Homo sapiens Pleckstrin homology domain-containing family N member 1 (PLEKHN1)

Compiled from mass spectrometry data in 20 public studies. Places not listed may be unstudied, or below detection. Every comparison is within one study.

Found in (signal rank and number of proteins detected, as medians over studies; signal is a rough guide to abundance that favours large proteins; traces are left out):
OE19 cells | rank 790 of 3200 (1 study)
organotypic epidermis | rank 3000 of 6700 (1 study)
WM239A cells | rank 3700 of 7200 (1 study)
choroid plexus organoids | rank 3700 of 6300 (1 study)
MCF10A cells | rank 3800 of 6300 (1 study)
skin organoid epidermis | rank 4400 of 7100 (1 study)
CD4+ T cells | rank 5000 of 7700 (1 study)
MDA-MB-468 cells | rank 6600 of 11000 (1 study)
SNU-C5 cells (Homo sapiens with Escherichia coli) | rank 6200 of 9100 (1 study)
LS180 cells | rank 7400 of 11000 (1 study)

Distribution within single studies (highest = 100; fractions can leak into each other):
HCC70 cells 100, SK-BR-3 cells 73, HCC1937 cells 73, HCC1954 cells 61, down to BT-549 cells 37
MDA-MB-468 cells 100, MDA-MB-453 cells 83, HCC2157 cells 78, HCC1599 cells 76, down to BT-549 cells 37

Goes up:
human A549 lung epithelial cells carrying an ISG15-promoter Renilla reporter (AIR cells); IFN-beta deltaS13 10x vs mock: 1.8x (n=3)
human HCT116 cells with auxin-inducible degron-tagged UPF1; auxin-induced UPF1 depletion (24 h) vs DMSO: 2.4x (n=4)
human HMC3 microglial cells; Torin2 (24 h) vs DMSO: 2.2x (n=3)
human induced pluripotent stem cells differentiated into keratinocytes in culture; day 17 of differentiation vs day 0: 3.5x (n=5)

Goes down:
human PaTu-8902 pancreatic cancer cells; 5 uM brequinar (7 days) vs DMSO: 1.4x (n=3)

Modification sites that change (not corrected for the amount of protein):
S35 phosphorylation (Q494U1): human cardiac myocytes (HCM) in culture; 10% serum (10 min) vs untreated: 5.2x higher (n=4)
S35 phosphorylation (Q494U1): human DLD-1 cells; 10% serum (10 min) vs untreated: 1.5x higher (n=4)
S497 phosphorylation (Q494U1): human BT-474 cells; 10% serum (10 min) vs untreated: 63x lower (n=4)
S559 phosphorylation (Q494U1): human 5637 bladder cancer cells; hypoxia and glucose deprivation vs normoxia and glucose-replete: 2.3x lower (n=3)
S559 phosphorylation (Q494U1): human PANC-1 pancreatic carcinoma cells; vvDD-IL2 vaccinia virus infection vs mock: 1.3x lower (n=4)
S559 phosphorylation (Q494U1): human RPE1 epithelial cells; DYRK1B-SFB overexpression (doxycycline, 36 h) vs DYRK1B control line: 1.4x higher (n=2)
T383 phosphorylation (Q494U1): human BT-474 cells; 10% serum (10 min) vs untreated: 6.1x lower (n=4)
T383 phosphorylation (Q494U1): human HaCaT cells; 10% serum (10 min) vs untreated: 7.6x lower (n=4)